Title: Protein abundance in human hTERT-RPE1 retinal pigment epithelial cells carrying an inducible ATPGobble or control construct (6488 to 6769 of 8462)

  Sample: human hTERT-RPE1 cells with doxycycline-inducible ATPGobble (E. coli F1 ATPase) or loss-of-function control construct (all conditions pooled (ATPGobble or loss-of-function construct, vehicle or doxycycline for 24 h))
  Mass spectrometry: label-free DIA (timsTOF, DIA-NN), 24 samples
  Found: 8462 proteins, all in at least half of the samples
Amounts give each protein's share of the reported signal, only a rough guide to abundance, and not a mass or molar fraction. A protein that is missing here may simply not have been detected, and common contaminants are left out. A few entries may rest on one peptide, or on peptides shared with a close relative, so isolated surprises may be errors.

6488. C1orf50, Uncharacterized protein C1orf50 [Q9BV19]	7.7 ppm
6489. NRIP3, Nuclear receptor-interacting protein 3 [Q9NQ35]	7.7 ppm, detected in 23 of 24
6490. VARS2, Valine--tRNA ligase, mitochondrial [Q5ST30]	7.7 ppm, detected in 23 of 24
6491. CBX6, Chromobox protein homolog 6 [O95503]	7.7 ppm, detected in 23 of 24
6492. LAMA5, Laminin subunit alpha-5 [O15230]	7.7 ppm, detected in 21 of 24
6493. RGS12, Regulator of G-protein signaling 12 [O14924]	7.6 ppm
6494. RAB11FIP2, Rab11 family-interacting protein 2 [Q7L804]	7.6 ppm
6495. PACS2, Phosphofurin acidic cluster sorting protein 2 [Q86VP3]	7.6 ppm, detected in 23 of 24
6496. SLU7, Pre-mRNA-splicing factor SLU7 [O95391]	7.6 ppm
6497. HIVEP2, Transcription factor HIVEP2 [P31629]	7.6 ppm, detected in 23 of 24
6498. R3HCC1L, Coiled-coil domain-containing protein R3HCC1L [Q7Z5L2]	7.6 ppm
6499. ZFYVE9, Zinc finger FYVE domain-containing protein 9 [O95405]	7.6 ppm
6500. RBBP8, DNA endonuclease RBBP8 [Q99708]	7.6 ppm, detected in 17 of 24
6501. ARL6, ADP-ribosylation factor-like protein 6 [Q9H0F7]	7.6 ppm
6502. PSTPIP2, Proline-serine-threonine phosphatase-interacting protein 2 [Q9H939]	7.6 ppm
6503. RUSC1, AP-4 complex accessory subunit RUSC1 [Q9BVN2]	7.6 ppm, detected in 22 of 24
6504. NRP2, Neuropilin-2 [O60462]	7.6 ppm, detected in 23 of 24
6505. TSPAN31, Tetraspanin-31 [Q12999]	7.6 ppm
6506. POMGNT1, Protein O-linked-mannose beta-1,2-N-acetylglucosaminyltransferase 1 [Q8WZA1]	7.6 ppm, detected in 23 of 24
6507. DTNA, Dystrobrevin alpha [Q9Y4J8]	7.6 ppm
6508. PCLO, Protein piccolo [Q9Y6V0]	7.6 ppm, detected in 12 of 24
6509. ALG10B/ALG10, Dol-P-Glc:Glc(2)Man(9)GlcNAc(2)-PP-Dol alpha-1,2-glucosyltransferase [Q5I7T1]	7.6 ppm, detected in 18 of 24
6510. KDM5B, Lysine-specific demethylase 5B [Q9UGL1]	7.6 ppm, detected in 23 of 24
6511. MAD2L1BP, MAD2L1-binding protein [Q15013]	7.6 ppm, detected in 22 of 24
6512. MACIR, Macrophage immunometabolism regulator [Q96GV9]	7.6 ppm
6513. NOA1, Nitric oxide-associated protein 1 [Q8NC60]	7.6 ppm
6514. DCUN1D3, DCN1-like protein 3 [Q8IWE4]	7.6 ppm
6515. GNG2, Guanine nucleotide-binding protein G(I)/G(S)/G(O) subunit gamma-2 [P59768]	7.6 ppm, detected in 23 of 24
6516. MEIS2, Homeobox protein Meis2 [O14770]	7.6 ppm, detected in 23 of 24
6517. MTPAP, Poly(A) RNA polymerase, mitochondrial [Q9NVV4]	7.6 ppm
6518. ABCD1, ATP-binding cassette sub-family D member 1 [P33897]	7.6 ppm
6519. PAPOLG, Poly(A) polymerase gamma [Q9BWT3]	7.6 ppm
6520. EFNB1, Ephrin-B1 [P98172]	7.5 ppm
6521. KCTD17, BTB/POZ domain-containing protein KCTD17 [Q8N5Z5]	7.5 ppm
6522. CDKN2B, Cyclin-dependent kinase 4 inhibitor B [P42772]	7.5 ppm
6523. RSBN1L, Lysine-specific demethylase RSBN1L [Q6PCB5]	7.5 ppm
6524. CNN1, Calponin-1 [P51911]	7.5 ppm
6525. SEZ6L2, Seizure 6-like protein 2 [Q6UXD5]	7.5 ppm
6526. FAAP100, Fanconi anemia core complex-associated protein 100 [Q0VG06]	7.5 ppm
6527. DAZAP2, DAZ-associated protein 2 [Q15038]	7.5 ppm
6528. CABIN1, Calcineurin-binding protein cabin-1 [Q9Y6J0]	7.5 ppm
6529. GUSB, Beta-glucuronidase [P08236]	7.5 ppm, detected in 23 of 24
6530. POLRMT, DNA-directed RNA polymerase, mitochondrial [O00411]	7.5 ppm, detected in 23 of 24
6531. CYSTM1, Cysteine-rich and transmembrane domain-containing protein 1 [Q9H1C7]	7.5 ppm
6532. TIMM29, Mitochondrial import inner membrane translocase subunit Tim29 [Q9BSF4]	7.5 ppm, detected in 23 of 24
6533. NOVA1, RNA-binding protein Nova-1 [P51513]	7.5 ppm
6534. RBMX2, RNA-binding motif protein, X-linked 2 [Q9Y388]	7.5 ppm
6535. FBN2, Fibrillin-2 [P35556]	7.5 ppm
6536. ESPL1, Separin [Q14674]	7.5 ppm, detected in 23 of 24
6537. CEP78, Centrosomal protein of 78 kDa [Q5JTW2]	7.5 ppm
6538. CENPS, Centromere protein S [Q8N2Z9]	7.5 ppm, detected in 22 of 24
6539. CALHM5, Calcium homeostasis modulator protein 5 [Q8N5C1]	7.5 ppm, detected in 21 of 24
6540. UIMC1, BRCA1-A complex subunit RAP80 [Q96RL1]	7.5 ppm
6541. IFT140, Intraflagellar transport protein 140 homolog [Q96RY7]	7.5 ppm, detected in 23 of 24
6542. SMG7, Nonsense-mediated mRNA decay factor SMG7 [Q92540]	7.5 ppm
6543. KBTBD11, Kelch repeat and BTB domain-containing protein 11 [O94819]	7.5 ppm
6544. MAPK7, Mitogen-activated protein kinase 7 [Q13164]	7.5 ppm, detected in 23 of 24
6545. UNK, RING finger protein unkempt homolog [Q9C0B0]	7.4 ppm
6546. ANKRD54, Ankyrin repeat domain-containing protein 54 [Q6NXT1]	7.4 ppm
6547. SINHCAF, SIN3-HDAC complex-associated factor [Q9NP50]	7.4 ppm, detected in 23 of 24
6548. CAMKK2, Calcium/calmodulin-dependent protein kinase kinase 2 [Q96RR4]	7.4 ppm, detected in 23 of 24
6549. CCDC32, Coiled-coil domain-containing protein 32 [Q9BV29]	7.4 ppm
6550. ARMCX2, Armadillo repeat-containing X-linked protein 2 [Q7L311]	7.4 ppm
6551. GTF3A, Transcription factor IIIA [Q92664]	7.4 ppm, detected in 22 of 24
6552. HDDC3, Guanosine-3',5'-bis(diphosphate) 3'-pyrophosphohydrolase MESH1 [Q8N4P3]	7.4 ppm, detected in 22 of 24
6553. EXD2, Exonuclease 3'-5' domain-containing protein 2 [Q9NVH0]	7.4 ppm
6554. MED6, Mediator of RNA polymerase II transcription subunit 6 [O75586]	7.4 ppm
6555. NBR1, Next to BRCA1 gene 1 protein [Q14596]	7.4 ppm
6556. TYW1, S-adenosyl-L-methionine-dependent tRNA 4-demethylwyosine synthase TYW1 [Q9NV66]	7.4 ppm, detected in 20 of 24
6557. MAP3K3, Mitogen-activated protein kinase kinase kinase 3 [Q99759]	7.4 ppm
6558. KIAA0930, Uncharacterized protein KIAA0930 [Q6ICG6]	7.4 ppm, detected in 23 of 24
6559. TMEM59, Transmembrane protein 59 [Q9BXS4]	7.4 ppm, detected in 23 of 24
6560. XXYLT1, Xyloside xylosyltransferase 1 [Q8NBI6]	7.4 ppm
6561. NCKAP5L, Nck-associated protein 5-like [Q9HCH0]	7.4 ppm
6562. ZNF280D, Zinc finger protein 280D [Q6N043]	7.4 ppm
6563. R3HDM4, R3H domain-containing protein 4 [Q96D70]	7.4 ppm, detected in 23 of 24
6564. ADGRG6, Adhesion G-protein coupled receptor G6 [Q86SQ4]	7.4 ppm
6565. LRR1, Leucine-rich repeat protein 1 [Q96L50]	7.4 ppm, detected in 21 of 24
6566. ZNF131, Zinc finger protein 131 [P52739]	7.4 ppm
6567. RELB, Transcription factor RelB [Q01201]	7.4 ppm
6568. PPP2R3C, Serine/threonine-protein phosphatase 2A regulatory subunit B'' subunit gamma [Q969Q6]	7.4 ppm, detected in 21 of 24
6569. PIP4P2, Type 2 phosphatidylinositol 4,5-bisphosphate 4-phosphatase [Q8N4L2]	7.4 ppm
6570. ULK1, Serine/threonine-protein kinase ULK1 [O75385]	7.4 ppm
6571. TIMM22, Mitochondrial import inner membrane translocase subunit Tim22 [Q9Y584]	7.4 ppm
6572. GALNT4, Polypeptide N-acetylgalactosaminyltransferase 4 [Q8N4A0]	7.4 ppm, detected in 23 of 24
6573. GEMIN2, Gem-associated protein 2 [O14893]	7.4 ppm
6574. CHTF8, Chromosome transmission fidelity protein 8 homolog [P0CG13]	7.4 ppm, detected in 23 of 24
6575. CEP290, Centrosomal protein of 290 kDa [O15078]	7.4 ppm, detected in 22 of 24
6576. TECPR1, Tectonin beta-propeller repeat-containing protein 1 [Q7Z6L1]	7.4 ppm
6577. TBC1D20, TBC1 domain family member 20 [Q96BZ9]	7.4 ppm
6578. PASK, PAS domain-containing serine/threonine-protein kinase [Q96RG2]	7.4 ppm
6579. ZFAND3, AN1-type zinc finger protein 3 [Q9H8U3]	7.4 ppm, detected in 22 of 24
6580. BCL7B, B-cell CLL/lymphoma 7 protein family member B [Q9BQE9]	7.4 ppm
6581. INPP5A, Inositol polyphosphate-5-phosphatase A [Q14642]	7.4 ppm
6582. IL17RA, Interleukin-17 receptor A [Q96F46]	7.4 ppm, detected in 22 of 24
6583. ALG8, Dolichyl pyrophosphate Glc1Man9GlcNAc2 alpha-1,3-glucosyltransferase [Q9BVK2]	7.3 ppm, detected in 23 of 24
6584. GRAMD2B, GRAM domain-containing protein 2B [Q96HH9]	7.3 ppm
6585. BRAF, Serine/threonine-protein kinase B-raf [P15056]	7.3 ppm
6586. ACTR6, Actin-related protein 6 [Q9GZN1]	7.3 ppm
6587. TYW5, tRNA wybutosine-synthesizing protein 5 [A2RUC4]	7.3 ppm
6588. B3GNT9, UDP-GlcNAc:betaGal beta-1,3-N-acetylglucosaminyltransferase 9 [Q6UX72]	7.3 ppm, detected in 21 of 24
6589. IGFBP2, Insulin-like growth factor-binding protein 2 [P18065]	7.3 ppm
6590. PEX13, Peroxisomal membrane protein PEX13 [Q92968]	7.3 ppm, detected in 23 of 24
6591. BAP1, Ubiquitin carboxyl-terminal hydrolase BAP1 [Q92560]	7.3 ppm, detected in 23 of 24
6592. ARHGEF6, Rho guanine nucleotide exchange factor 6 [Q15052]	7.3 ppm
6593. RASSF1, Ras association domain-containing protein 1 [Q9NS23]	7.3 ppm, detected in 22 of 24
6594. CADM4, Cell adhesion molecule 4 [Q8NFZ8]	7.3 ppm
6595. IFT57, Intraflagellar transport protein 57 homolog [Q9NWB7]	7.3 ppm, detected in 23 of 24
6596. FAT4, Protocadherin Fat 4 [Q6V0I7]	7.3 ppm
6597. CDCA2, Cell division cycle-associated protein 2 [Q69YH5]	7.3 ppm
6598. ADAMTS12, A disintegrin and metalloproteinase with thrombospondin motifs 12 [P58397]	7.3 ppm
6599. ELAC1, Zinc phosphodiesterase ELAC protein 1 [Q9H777]	7.3 ppm, detected in 23 of 24
6600. DCAF10, DDB1- and CUL4-associated factor 10 [Q5QP82]	7.3 ppm, detected in 22 of 24
6601. FTL, Ferritin light chain [P02792]	7.3 ppm, detected in 23 of 24
6602. CYREN, Cell cycle regulator of non-homologous end joining [Q9BWK5]	7.3 ppm, detected in 21 of 24
6603. FRA10AC1, Protein FRA10AC1 [Q70Z53]	7.3 ppm
6604. THEM4, Acyl-coenzyme A thioesterase THEM4 [Q5T1C6]	7.3 ppm
6605. OXSM, 3-oxoacyl-[acyl-carrier-protein] synthase, mitochondrial [Q9NWU1]	7.3 ppm
6606. PCIF1, mRNA (2'-O-methyladenosine-N(6)-)-methyltransferase [Q9H4Z3]	7.3 ppm
6607. STX3, Syntaxin-3 [Q13277]	7.3 ppm, detected in 22 of 24
6608. SSH2, Protein phosphatase Slingshot homolog 2 [Q76I76]	7.3 ppm
6609. PLEKHF1, Pleckstrin homology domain-containing family F member 1 [Q96S99]	7.3 ppm
6610. PFKFB3, 6-phosphofructo-2-kinase/fructose-2,6-bisphosphatase 3 [Q16875]	7.3 ppm
6611. CRTC1, CREB-regulated transcription coactivator 1 [Q6UUV9]	7.3 ppm
6612. CCNT2, Cyclin-T2 [O60583]	7.3 ppm, detected in 23 of 24
6613. ARID5B, AT-rich interactive domain-containing protein 5B [Q14865]	7.3 ppm
6614. TARBP1, tRNA (guanosine(18)-2'-O)-methyltransferase TARBP1 [Q13395]	7.3 ppm
6615. B4GALT4, Beta-1,4-galactosyltransferase 4 [O60513]	7.3 ppm, detected in 23 of 24
6616. FBXO21, F-box only protein 21 [O94952]	7.2 ppm, detected in 22 of 24
6617. PDF, Peptide deformylase, mitochondrial [Q9HBH1]	7.2 ppm
6618. CDK2AP1, Cyclin-dependent kinase 2-associated protein 1 [O14519]	7.2 ppm, detected in 16 of 24
6619. PLD1, Phospholipase D1 [Q13393]	7.2 ppm, detected in 23 of 24
6620. GTF2A2, Transcription initiation factor IIA subunit 2 [P52657]	7.2 ppm, detected in 23 of 24
6621. USP9Y, Ubiquitin carboxyl-terminal hydrolase 9Y [O00507]	7.2 ppm, detected in 13 of 24
6622. TTC7B, Tetratricopeptide repeat protein 7B [Q86TV6]	7.2 ppm
6623. XPC, DNA repair protein complementing XP-C cells [Q01831]	7.2 ppm
6624. ANGEL2, Protein angel homolog 2 [Q5VTE6]	7.2 ppm, detected in 23 of 24
6625. TUT1, Speckle targeted PIP5K1A-regulated poly(A) polymerase [Q9H6E5]	7.2 ppm
6626. SELENON, Selenoprotein N [Q9NZV5]	7.2 ppm, detected in 21 of 24
6627. MRM1, rRNA methyltransferase 1, mitochondrial [Q6IN84]	7.2 ppm, detected in 23 of 24
6628. MON1B, Vacuolar fusion protein MON1 homolog B [Q7L1V2]	7.2 ppm
6629. SKP2, S-phase kinase-associated protein 2 [Q13309]	7.2 ppm, detected in 22 of 24
6630. RHPN2, Rhophilin-2 [Q8IUC4]	7.2 ppm
6631. LAGE3, EKC/KEOPS complex subunit LAGE3 [Q14657]	7.2 ppm, detected in 22 of 24
6632. PRPF40B, Pre-mRNA-processing factor 40 homolog B [Q6NWY9]	7.2 ppm, detected in 21 of 24
6633. FHIP1A, FHF complex subunit HOOK-interacting protein 1A [Q05DH4]	7.2 ppm, detected in 15 of 24
6634. IRF2, Interferon regulatory factor 2 [P14316]	7.2 ppm
6635. RAB28, Ras-related protein Rab-28 [P51157]	7.2 ppm
6636. PRICKLE2, Prickle-like protein 2 [Q7Z3G6]	7.2 ppm
6637. MSMO1, Methylsterol monooxygenase 1 [Q15800]	7.2 ppm, detected in 22 of 24
6638. CEP128, Centrosomal protein of 128 kDa [Q6ZU80]	7.2 ppm, detected in 23 of 24
6639. MALSU1, Mitochondrial assembly of ribosomal large subunit protein 1 [Q96EH3]	7.2 ppm
6640. MPC2, Mitochondrial pyruvate carrier 2 [O95563]	7.1 ppm, detected in 22 of 24
6641. RBL1, Retinoblastoma-like protein 1 [P28749]	7.1 ppm, detected in 23 of 24
6642. SQLE, Squalene monooxygenase [Q14534]	7.1 ppm
6643. SSBP4, Single-stranded DNA-binding protein 4 [Q9BWG4]	7.1 ppm, detected in 23 of 24
6644. AKR1C3, Aldo-keto reductase family 1 member C3 [P42330]	7.1 ppm, detected in 22 of 24
6645. ZRSR2, U2 small nuclear ribonucleoprotein auxiliary factor 35 kDa subunit-related protein 2 [Q15696]	7.1 ppm, detected in 23 of 24
6646. LCOR, Ligand-dependent corepressor [Q96JN0]	7.1 ppm
6647. LYST, Lysosomal-trafficking regulator [Q99698]	7.1 ppm, detected in 23 of 24
6648. FBXO4, F-box only protein 4 [Q9UKT5]	7.1 ppm, detected in 23 of 24
6649. FOXJ3, Forkhead box protein J3 [Q9UPW0]	7.1 ppm
6650. SLC38A7, Sodium-coupled neutral amino acid transporter 7 [Q9NVC3]	7.1 ppm, detected in 23 of 24
6651. RAD9A, Cell cycle checkpoint control protein RAD9A [Q99638]	7.1 ppm
6652. KCTD2, BTB/POZ domain-containing protein KCTD2 [Q14681]	7.1 ppm
6653. TTC39B, Tetratricopeptide repeat protein 39B [Q5VTQ0]	7.1 ppm
6654. ZFC3H1, Zinc finger C3H1 domain-containing protein [O60293]	7.1 ppm
6655. SSX2IP, Afadin- and alpha-actinin-binding protein [Q9Y2D8]	7.1 ppm
6656. GDAP1, Ganglioside-induced differentiation-associated protein 1 [Q8TB36]	7.1 ppm, detected in 22 of 24
6657. LIN9, Protein lin-9 homolog [Q5TKA1]	7.1 ppm, detected in 23 of 24
6658. ADAM12, Disintegrin and metalloproteinase domain-containing protein 12 [O43184]	7.1 ppm, detected in 17 of 24
6659. DPH7, Diphthine methyltransferase [Q9BTV6]	7 ppm, detected in 23 of 24
6660. NARF, Nuclear prelamin A recognition factor [Q9UHQ1]	7 ppm, detected in 23 of 24
6661. PROSER2, Proline and serine-rich protein 2 [Q86WR7]	7 ppm, detected in 22 of 24
6662. FURIN, Furin [P09958]	7 ppm, detected in 19 of 24
6663. TRAF3IP1, TRAF3-interacting protein 1 [Q8TDR0]	7 ppm
6664. TUBB1, Tubulin beta-1 chain [Q9H4B7]	7 ppm, detected in 20 of 24
6665. PDCD7, Programmed cell death protein 7 [Q8N8D1]	7 ppm, detected in 22 of 24
6666. DESI2, Deubiquitinase DESI2 [Q9BSY9]	7 ppm, detected in 22 of 24
6667. PIGO, GPI ethanolamine phosphate transferase 3, catalytic subunit [Q8TEQ8]	7 ppm
6668. COPS9, COP9 signalosome complex subunit 9 [Q8WXC6]	7 ppm
6669. STRADA, STE20-related kinase adapter protein alpha [Q7RTN6]	7 ppm
6670. SLC4A4, Electrogenic sodium bicarbonate cotransporter 1 [Q9Y6R1]	7 ppm
6671. UBALD1, UBA-like domain-containing protein 1 [Q8TB05]	7 ppm
6672. ZCCHC24, Zinc finger CCHC domain-containing protein 24 [Q8N2G6]	7 ppm
6673. SARAF, Store-operated calcium entry-associated regulatory factor [Q96BY9]	7 ppm
6674. GATA6, Transcription factor GATA-6 [Q92908]	7 ppm
6675. WDR73, Integrator complex assembly factor WDR73 [Q6P4I2]	7 ppm, detected in 22 of 24
6676. KLHDC3, Kelch domain-containing protein 3 [Q9BQ90]	7 ppm
6677. ITFG2, KICSTOR complex protein ITFG2 [Q969R8]	7 ppm
6678. TRIM2, Tripartite motif-containing protein 2 [Q9C040]	7 ppm
6679. CTBS, Di-N-acetylchitobiase [Q01459]	7 ppm
6680. FIRRM, FIGNL1-interacting regulator of recombination and mitosis [Q9NSG2]	7 ppm
6681. UBE3B, Ubiquitin-protein ligase E3B [Q7Z3V4]	7 ppm
6682. FKRP, Ribitol 5-phosphate transferase FKRP [Q9H9S5]	7 ppm
6683. LYSMD3, LysM and putative peptidoglycan-binding domain-containing protein 3 [Q7Z3D4]	7 ppm, detected in 23 of 24
6684. HACE1, E3 ubiquitin-protein ligase HACE1 [Q8IYU2]	7 ppm
6685. THBS4, Thrombospondin-4 [P35443]	7 ppm
6686. DENND5A, DENN domain-containing protein 5A [Q6IQ26]	7 ppm, detected in 22 of 24
6687. ATF6, Cyclic AMP-dependent transcription factor ATF-6 alpha [P18850]	7 ppm, detected in 22 of 24
6688. MED11, Mediator of RNA polymerase II transcription subunit 11 [Q9P086]	7 ppm
6689. SPRY2, Protein sprouty homolog 2 [O43597]	6.9 ppm, detected in 23 of 24
6690. ELOA, Elongin-A [Q14241]	6.9 ppm, detected in 23 of 24
6691. PYROXD2, Pyridine nucleotide-disulfide oxidoreductase domain-containing protein 2 [Q8N2H3]	6.9 ppm
6692. ZSCAN26, Zinc finger and SCAN domain-containing protein 26 [Q16670]	6.9 ppm, detected in 22 of 24
6693. HAUS2, HAUS augmin-like complex subunit 2 [Q9NVX0]	6.9 ppm
6694. FANCB, Fanconi anemia group B protein [Q8NB91]	6.9 ppm, detected in 22 of 24
6695. RCAN1, Calcipressin-1 [P53805]	6.9 ppm, detected in 19 of 24
6696. NACA4P, Putative nascent polypeptide-associated complex subunit alpha-like protein [Q9BZK3]	6.9 ppm, detected in 21 of 24
6697. AP5M1, AP-5 complex subunit mu-1 [Q9H0R1]	6.9 ppm, detected in 23 of 24
6698. ANKRD34A, Ankyrin repeat domain-containing protein 34A [Q69YU3]	6.9 ppm, detected in 20 of 24
6699. COQ9, Ubiquinone biosynthesis protein COQ9, mitochondrial [O75208]	6.9 ppm
6700. NDUFAF7, Protein arginine methyltransferase NDUFAF7, mitochondrial [Q7L592]	6.9 ppm, detected in 23 of 24
6701. PTPN21, Tyrosine-protein phosphatase non-receptor type 21 [Q16825]	6.9 ppm
6702. MINDY2, Ubiquitin carboxyl-terminal hydrolase MINDY-2 [Q8NBR6]	6.9 ppm
6703. CCDC61, Centrosomal protein CCDC61 [Q9Y6R9]	6.9 ppm
6704. RNF169, E3 ubiquitin-protein ligase RNF169 [Q8NCN4]	6.9 ppm
6705. WDFY2, WD repeat and FYVE domain-containing protein 2 [Q96P53]	6.9 ppm
6706. GARRE1, Granule associated Rac and RHOG effector protein 1 [O15063]	6.9 ppm
6707. IFT88, Intraflagellar transport protein 88 homolog [Q13099]	6.9 ppm, detected in 16 of 24
6708. FGD1, FYVE, RhoGEF and PH domain-containing protein 1 [P98174]	6.9 ppm
6709. MPLKIP, M-phase-specific PLK1-interacting protein [Q8TAP9]	6.9 ppm, detected in 20 of 24
6710. FCGRT, IgG receptor FcRn large subunit p51 [P55899]	6.9 ppm
6711. JADE2, E3 ubiquitin-protein ligase Jade-2 [Q9NQC1]	6.9 ppm
6712. RNF187, E3 ubiquitin-protein ligase RNF187 [Q5TA31]	6.8 ppm, detected in 18 of 24
6713. CLOCK, Circadian locomoter output cycles protein kaput [O15516]	6.8 ppm
6714. APLF, Aprataxin and PNK-like factor [Q8IW19]	6.8 ppm, detected in 21 of 24
6715. PAN2, PAN2-PAN3 deadenylation complex catalytic subunit PAN2 [Q504Q3]	6.8 ppm
6716. LDLRAP1, Low density lipoprotein receptor adapter protein 1 [Q5SW96]	6.8 ppm
6717. SFXN2, Sideroflexin-2 [Q96NB2]	6.8 ppm, detected in 23 of 24
6718. GRK5, G protein-coupled receptor kinase 5 [P34947]	6.8 ppm, detected in 23 of 24
6719. DHX35, Probable ATP-dependent RNA helicase DHX35 [Q9H5Z1]	6.8 ppm
6720. JAK2, Tyrosine-protein kinase JAK2 [O60674]	6.8 ppm, detected in 22 of 24
6721. TUSC2, Tumor suppressor candidate 2 [O75896]	6.8 ppm, detected in 23 of 24
6722. BACH1, Transcription regulator protein BACH1 [O14867]	6.8 ppm
6723. DTX2, Probable E3 ubiquitin-protein ligase DTX2 [Q86UW9]	6.8 ppm, detected in 22 of 24
6724. AGGF1, Angiogenic factor with G patch and FHA domains 1 [Q8N302]	6.8 ppm, detected in 22 of 24
6725. SENP1, Sentrin-specific protease 1 [Q9P0U3]	6.8 ppm
6726. IGF1R, Insulin-like growth factor 1 receptor [P08069]	6.8 ppm
6727. LPIN2, Phosphatidate phosphatase LPIN2 [Q92539]	6.8 ppm, detected in 23 of 24
6728. FANCG, Fanconi anemia group G protein [O15287]	6.8 ppm, detected in 23 of 24
6729. SPOP, Speckle-type POZ protein [O43791]	6.7 ppm
6730. BRCA1, Breast cancer type 1 susceptibility protein [P38398]	6.7 ppm
6731. MAP3K2, Mitogen-activated protein kinase kinase kinase 2 [Q9Y2U5]	6.7 ppm
6732. DDX60L, Probable ATP-dependent RNA helicase DDX60-like [Q5H9U9]	6.7 ppm
6733. FAM118A, Protein FAM118A [Q9NWS6]	6.7 ppm, detected in 21 of 24
6734. BRPF1, Peregrin [P55201]	6.7 ppm, detected in 23 of 24
6735. GCAT, 2-amino-3-ketobutyrate coenzyme A ligase, mitochondrial [O75600]	6.7 ppm
6736. CFAP410, Cilia- and flagella-associated protein 410 [O43822]	6.7 ppm, detected in 23 of 24
6737. GLCCI1, Glucocorticoid-induced transcript 1 protein [Q86VQ1]	6.7 ppm
6738. TGIF1, Homeobox protein TGIF1 [Q15583]	6.7 ppm
6739. ALG14, UDP-N-acetylglucosamine transferase subunit ALG14 [Q96F25]	6.7 ppm, detected in 13 of 24
6740. AEBP2, Zinc finger protein AEBP2 [Q6ZN18]	6.7 ppm, detected in 22 of 24
6741. SPRYD3, SPRY domain-containing protein 3 [Q8NCJ5]	6.7 ppm
6742. CPNE8, Copine-8 [Q86YQ8]	6.7 ppm
6743. C18orf32, UPF0729 protein C18orf32 [Q8TCD1]	6.7 ppm, detected in 22 of 24
6744. DMAC2, Distal membrane-arm assembly complex protein 2 [Q9NW81]	6.7 ppm, detected in 21 of 24
6745. KLHL9, Kelch-like protein 9 [Q9P2J3]	6.7 ppm, detected in 23 of 24
6746. DYNC2LI1, Cytoplasmic dynein 2 light intermediate chain 1 [Q8TCX1]	6.7 ppm
6747. ZNG1A, Zinc-regulated GTPase metalloprotein activator 1A [Q9BRT8]	6.7 ppm, detected in 22 of 24
6748. ZMYND11, Zinc finger MYND domain-containing protein 11 [Q15326]	6.7 ppm
6749. STEAP2, Metalloreductase STEAP2 [Q8NFT2]	6.7 ppm, detected in 21 of 24
6750. ARL6IP6, ADP-ribosylation factor-like protein 6-interacting protein 6 [Q8N6S5]	6.7 ppm, detected in 22 of 24
6751. NEURL4, Neuralized-like protein 4 [Q96JN8]	6.7 ppm
6752. TSPAN10, Tetraspanin-10 [Q9H1Z9]	6.7 ppm, detected in 21 of 24
6753. ARHGAP31, Rho GTPase-activating protein 31 [Q2M1Z3]	6.7 ppm
6754. XPR1, Solute carrier family 53 member 1 [Q9UBH6]	6.7 ppm
6755. CDK18, Cyclin-dependent kinase 18 [Q07002]	6.7 ppm
6756. ABHD13, Protein ABHD13 [Q7L211]	6.7 ppm
6757. RAVER2, Ribonucleoprotein PTB-binding 2 [Q9HCJ3]	6.7 ppm
6758. GEMIN7, Gem-associated protein 7 [Q9H840]	6.6 ppm, detected in 20 of 24
6759. ZMYM2, Zinc finger MYM-type protein 2 [Q9UBW7]	6.6 ppm
6760. CLIP4, CAP-Gly domain-containing linker protein 4 [Q8N3C7]	6.6 ppm
6761. MAP2K5, Dual specificity mitogen-activated protein kinase kinase 5 [Q13163]	6.6 ppm
6762. IDS, Iduronate 2-sulfatase [P22304]	6.6 ppm, detected in 21 of 24
6763. SIKE1, Suppressor of IKBKE 1 [Q9BRV8]	6.6 ppm
6764. RHBDD3, Rhomboid domain-containing protein 3 [Q9Y3P4]	6.6 ppm
6765. TSEN2, tRNA-splicing endonuclease subunit Sen2 [Q8NCE0]	6.6 ppm, detected in 21 of 24
6766. CENPI, Centromere protein I [Q92674]	6.6 ppm, detected in 20 of 24
6767. SLC25A52/SLC25A51, Mitochondrial nicotinamide adenine dinucleotide transporter SLC25A52 [Q3SY17]	6.6 ppm, detected in 21 of 24
6768. RAPGEF1, Rap guanine nucleotide exchange factor 1 [Q13905]	6.6 ppm
6769. ETV6, Transcription factor ETV6 [P41212]	6.6 ppm, detected in 23 of 24